Mus musculus Epb41l3 (Band 4.1-like protein 3) (entries 1 to 181 of 363)

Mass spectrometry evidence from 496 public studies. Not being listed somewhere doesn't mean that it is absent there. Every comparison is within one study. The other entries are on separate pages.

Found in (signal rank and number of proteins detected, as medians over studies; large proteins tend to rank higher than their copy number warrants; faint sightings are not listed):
* ventral tegmental area [no. 50 of 3200 (1 study)]
* thalamus [no. 130 of 5200 (2 studies, 130 to 140)]
* prefrontal cortex [no. 140 of 5600 (4 studies, 94 to 630)]
* striatum [no. 160 of 4700 (11 studies, middle half 120 to 210)]
* cerebral cortex [no. 160 of 4400 (16 studies, middle half 130 to 350)]
* olfactory bulb [no. 150 of 3600 (3 studies, 120 to 590)]
* spinal cord [no. 140 of 3300 (6 studies, 91 to 480)]
* sciatic nerve [no. 200 of 6400 (5 studies, 100 to 230)]
* forebrain [no. 180 of 4700 (2 studies, 120 to 240)]
* brain [no. 180 of 4700 (46 studies, middle half 120 to 350)]
* mixed forebrain culture [no. 160 of 3300 (1 study)]
* medial prefrontal cortex [no. 140 of 2400 (1 study)]
* motor cortex [no. 140 of 2100 (1 study)]
* frontal cortex [no. 200 of 4200 (3 studies, 160 to 240)]
* hypothalamus [no. 210 of 3900 (9 studies, middle half 130 to 280)]
* medial forebrain bundle [no. 130 of 1500 (1 study)]
* corpus callosum [no. 250 of 5100 (2 studies, 220 to 270)]
* ventral mesencephalon [no. 140 of 1500 (1 study)]
* small intestine [no. 260 of 5200 (3 studies, 250 to 590)]
* hippocampal graft (Homo sapiens with Mus musculus) [no. 330 of 7600 (1 study)]
* neural retina [no. 300 of 6200 (2 studies, 220 to 380)]
* hippocampus [no. 250 of 4000 (46 studies, middle half 160 to 440)]
* cortex [no. 200 of 2500 (5 studies, 1 to 840)]
* cortical astrocytes [no. 320 of 6500 (1 study)]
* retina [no. 220 of 3100 (15 studies, middle half 180 to 590)]
* podocytes [no. 350 of 7400 (1 study)]
* caudate putamen [no. 160 of 1500 (1 study)]
* cultured hippocampal neurons [no. 290 of 4400 (1 study)]
* dorsal root ganglion [no. 390 of 7900 (3 studies, 130 to 480)]
* brainstem [no. 350 of 5000 (2 studies, 210 to 480)]
* skin fibroblasts [no. 360 of 5400 (1 study)]
* midbrain [no. 380 of 5100 (1 study)]
* Purkinje cells [no. 280 of 2600 (1 study)]
* nucleus accumbens [no. 220 of 1700 (4 studies, 110 to 380)]
* cerebellum [no. 320 of 3500 (12 studies, middle half 230 to 500)]
* intestinal villus [no. 180 of 1000 (1 study)]
* dentate gyrus [no. 370 of 3800 (2 studies, 260 to 480)]
* embryo head [no. 540 of 7400 (1 study)]
* somites [no. 610 of 7500 (1 study)]
* MIN6 cells [no. 540 of 5600 (2 studies, 360 to 710)]
* cortical thymic epithelial cells [no. 400 of 2900 (1 study)]
* lung tumor [no. 500 of 4400 (1 study)]
* GT1-7 cells [no. 460 of 3700 (1 study)]
* anterior presomitic mesoderm [no. 660 of 7500 (1 study)]
* cortico-hippocampal neurons [no. 510 of 3800 (1 study)]
* posterior presomitic mesoderm [no. 740 of 7400 (1 study)]
* brain interstitial fluid [no. 200 of 510 (1 study)]
* kidney cortex [no. 370 of 1700 (2 studies, 170 to 570)]
* intestine [no. 790 of 7600 (3 studies, 710 to 860)]
* colon epithelial cells [no. 700 of 5800 (4 studies, 610 to 1400)]
* lymph node fibroblastic reticular cells [no. 490 of 2800 (1 study)]
* small intestine epithelium [no. 610 of 4200 (2 studies, 470 to 750)]
* kidney tubules [no. 740 of 6100 (2 studies, 600 to 880)]
* suprachiasmatic nucleus [no. 400 of 1500 (1 study)]
* hippocampal CA pyramidal cell layer [no. 650 of 3800 (1 study)]
* ileum [no. 650 of 3600 (2 studies, 600 to 700)]
* circle of Willis [no. 700 of 4000 (1 study)]
* pancreatic islets [no. 850 of 5700 (6 studies, 710 to 1400)]
* cortical neurons (Mus musculus with West Nile virus) [no. 790 of 4800 (1 study)]
* jejunum [no. 780 of 4500 (4 studies, 200 to 1200)]
* kidney [no. 780 of 4600 (24 studies, middle half 640 to 930)]
* microglia [no. 910 of 6100 (8 studies, middle half 670 to 3000)]
* NIH-3T3 cells [no. 870 of 5300 (6 studies, 360 to 1200)]
* proximal colon [no. 940 of 5900 (1 study)]
* inhibitory forebrain neurons [no. 750 of 3800 (1 study)]
* primary neurons [no. 1200 of 9200 (1 study)]
* cardiac outflow tract [no. 990 of 6200 (1 study)]
* cecum [no. 830 of 4200 (1 study)]
* abscess interface (Mus musculus with Staphylococcus aureus) [no. 600 of 2200 (1 study)]
* CLU177 cells [no. 840 of 4100 (1 study)]
* hippocampal neurons [no. 1100 of 7300 (2 studies, 740 to 1500)]
* embryonic fibroblasts [no. 940 of 5000 (25 studies, middle half 770 to 1200)]
* forebrain excitatory neurons [no. 920 of 4700 (1 study)]
* mIMCD-3 cells [no. 980 of 5100 (2 studies, 960 to 1000)]
* distal colon [no. 1100 of 6000 (1 study)]
* kidney abscess (Mus musculus with Staphylococcus aureus) [no. 640 of 2100 (1 study)]
* intestinal epithelial cells [no. 1200 of 7300 (1 study)]
* splenic red pulp macrophages [no. 1100 of 6400 (1 study)]
* embryonic cerebral cortex [no. 1100 of 6200 (2 studies, 740 to 1500)]
* fibroblasts [no. 1100 of 6400 (2 studies, 430 to 1800)]
* hippocampal slice culture [no. 600 of 1800 (1 study)]
* cortical neurons [no. 1000 of 4900 (9 studies, middle half 830 to 1300)]
* neuroblastoma tumor [no. 1300 of 8200 (2 studies, 1000 to 1600)]
* tenocytes [no. 1200 of 6200 (1 study)]
* lens fiber cells [no. 730 of 2300 (1 study)]
* intestinal organoids [no. 1000 of 4600 (3 studies, 610 to 1200)]
* neural stem cells [no. 1200 of 6200 (2 studies, 950 to 1500)]
* cerebral microvessels [no. 760 of 2300 (1 study)]
* colon epithelium (Mus musculus with Citrobacter rodentium) [no. 1300 of 6300 (1 study)]
* C2C12 cells [no. 1400 of 7200 (1 study)]
* pericytes [no. 1200 of 5000 (1 study)]
* dentate gyrus granule cell layer [no. 1000 of 3700 (1 study)]
* intestinal crypts [no. 1100 of 3800 (2 studies, 1000 to 1100)]
* Paneth cells (Mus musculus with Salmonella enterica) [no. 1200 of 4600 (1 study)]
* Paneth cells [no. 1200 of 4600 (1 study)]
* testis [no. 1400 of 5900 (7 studies, 880 to 1500)]
* pancreatic epithelial cells [no. 1300 of 5400 (1 study)]
* 3T3-L1 adipocytes [no. 1000 of 3000 (1 study)]
* calvarial osteoblasts [no. 1300 of 4800 (1 study)]
* colon absorptive progenitor cells [no. 760 of 1600 (1 study)]
* colon crypt stem cells [no. 760 of 1600 (1 study)]
* glomerulus [no. 1200 of 4100 (4 studies, 780 to 2000)]
* large intestine [no. 1700 of 7300 (1 study)]
* NCU10K cells [no. 1200 of 3600 (1 study)]
* fetal liver HSPCs [no. 1200 of 3800 (1 study)]
* spleen [no. 1800 of 7800 (8 studies, middle half 1300 to 2500)]
* neocortex [no. 1500 of 5100 (1 study)]
* tendon [no. 990 of 2300 (1 study)]
* colon [no. 1400 of 4800 (7 studies, 1200 to 2300)]
* C2C12 myotubes [no. 1500 of 5400 (2 studies, 1300 to 1700)]
* ileum (Mus musculus with Schistosoma mansoni) [no. 720 of 1100 (1 study)]
* adipose tissue [no. 1800 of 6500 (1 study)]
* skeletal muscle [no. 1800 of 6500 (3 studies, 1400 to 2000)]
* tail tendon [no. 1100 of 2300 (1 study)]
* colon enterocytes [no. 890 of 1500 (1 study)]
* Neuro-2a cells [no. 1700 of 5200 (2 studies, 660 to 2700)]
* NSC-34 cells [no. 1900 of 6300 (1 study)]
* embryo [no. 1800 of 5700 (1 study)]
* nucleus pulposus [no. 1600 of 4300 (1 study)]
* C2C12 myoblasts [no. 1000 of 1700 (1 study)]
* muscle [no. 1500 of 3500 (1 study)]
* TtT/GF cells [no. 1100 of 2000 (1 study)]
* Pfa1 cells [no. 1700 of 4100 (1 study)]
* forepaw [no. 1600 of 3500 (1 study)]
* heart [no. 1900 of 4800 (12 studies, middle half 960 to 2600)]
* thymus [no. 2500 of 7900 (2 studies, 2400 to 2500)]
* astrocytes [no. 2300 of 6800 (2 studies, 1100 to 3600)]
* cultured microglia [no. 2400 of 7000 (1 study)]
* glomeruli [no. 2800 of 9700 (1 study)]
* aorta [no. 2000 of 4800 (1 study)]
* skin [no. 2100 of 5500 (2 studies, 1600 to 2700)]
* brain endothelial cells [no. 2000 of 4900 (4 studies, 1300 to 3000)]
* kidney glomerulus [no. 2700 of 8800 (1 study)]
* late 2-cell embryo [no. 2100 of 5200 (2 studies, 1900 to 2300)]
* back skin dermis [no. 1300 of 1900 (1 study)]
* spermatocytes [no. 2500 of 7000 (1 study)]
* paw skin [no. 2500 of 6900 (2 studies, 2400 to 2600)]
* cortical cultures [no. 1900 of 4200 (1 study)]
* left atrium [no. 2200 of 5300 (2 studies, 1800 to 2600)]
* back skin [no. 1800 of 3600 (1 study)]
* right atrium [no. 2300 of 5500 (2 studies, 1800 to 2900)]
* lung [no. 2600 of 7000 (9 studies, middle half 2000 to 3300)]
* subcutaneous white adipose tissue [no. 2500 of 6100 (3 studies, 1600 to 2800)]
* muscle stem cells [no. 2400 of 5900 (2 studies, 2000 to 2800)]
* thoracic aorta [no. 2900 of 7900 (1 study)]
* cerebrospinal fluid [no. 1800 of 2800 (1 study)]
* colon (Mus musculus with Citrobacter rodentium) [no. 2300 of 4700 (1 study)]
* heart left ventricle [no. 2300 of 4600 (4 studies, 1100 to 2600)]
* MII oocytes [no. 2500 of 5200 (2 studies, 2400 to 2500)]
* quadriceps muscle [no. 1900 of 3100 (1 study)]
* head [no. 2600 of 5800 (1 study)]
* late 1-cell embryo [no. 2500 of 5200 (2 studies, 2300 to 2700)]
* cortical cultures (Mus musculus with Human alphaherpesvirus 1) [no. 2200 of 4100 (1 study)]
* stomach [no. 3000 of 7700 (2 studies, 2900 to 3200)]
* MEF cells [no. 2500 of 5100 (1 study)]
* spermatogonia [no. 3000 of 7300 (1 study)]
* full-grown oocytes [no. 2300 of 4200 (1 study)]
* cortical GFP-negative cells [no. 2200 of 3900 (2 studies, 1800 to 2700)]
* diaphragm [no. 2800 of 6100 (1 study)]
* lung fibroblasts [no. 3100 of 7100 (1 study)]
* bone marrow [no. 2900 of 6200 (3 studies, 870 to 5000)]
* LLC cells [no. 2800 of 5500 (1 study)]
* mini-oocytes [no. 2900 of 6000 (1 study)]
* subcutaneous adipose tissue [no. 3500 of 8700 (1 study)]
* embryonic stem cells [no. 3000 of 6000 (6 studies, 2400 to 3500)]
* T cells [no. 3300 of 7400 (1 study)]
* primary myoblasts [no. 2800 of 5000 (2 studies, 1500 to 4000)]
* oocytes [no. 2400 of 3700 (1 study)]
* mammary xenograft tumor (Homo sapiens with Mus musculus) [no. 3600 of 8100 (1 study)]
* right ventricle [no. 2900 of 4900 (3 studies, 2000 to 3100)]
* liver [no. 3300 of 6000 (13 studies, middle half 2300 to 3800)]
* brown adipose tissue [no. 3200 of 5300 (4 studies, 1000 to 4100)]
* ovary [no. 3400 of 5900 (1 study)]
* left ventricle [no. 3200 of 4900 (3 studies, 2100 to 3700)]
* gastruloids [no. 3400 of 5500 (1 study)]
* epididymal white adipose tissue [no. 3300 of 4800 (1 study)]
* visceral adipose tissue [no. 4500 of 8700 (1 study)]
* spinal cord macrophages [no. 4600 of 8400 (1 study)]
* femur [no. 4000 of 6200 (1 study)]
* round spermatids [no. 4100 of 6100 (2 studies, 3200 to 4900)]
* gonadal adipose tissue [no. 4500 of 6400 (1 study)]